RNA-binding protein 4B (RBM4B) in Sus scrofa

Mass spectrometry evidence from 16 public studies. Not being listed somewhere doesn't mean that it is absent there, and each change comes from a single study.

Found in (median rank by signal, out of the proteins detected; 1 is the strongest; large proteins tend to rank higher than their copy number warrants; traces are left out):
granulosa cells: rank 380 of 3700 (2 studies, 340 to 420)
pancreatic ductal organoids: rank 1100 of 8300 (1 study)
artery: rank 630 of 2100 (1 study)
lung: rank 1300 of 6100 (1 study)
WSL cells: rank 1100 of 3300 (2 studies, 960 to 1200)
adenohypophysis: rank 1000 of 2600 (1 study)
kidney: rank 1600 of 3300 (1 study)
longissimus dorsi muscle: rank 2000 of 5100 (1 study)
cerebral cortex: rank 1900 of 4600 (1 study)
caudate nucleus: rank 2200 of 5100 (1 study)
anterior pituitary cells: rank 2600 of 6400 (1 study)
skeletal muscle: rank 1800 of 3000 (1 study)
heart left ventricle: rank 2400 of 3500 (1 study)
pancreas: rank 3900 of 6500 (2 studies, 3600 to 4300)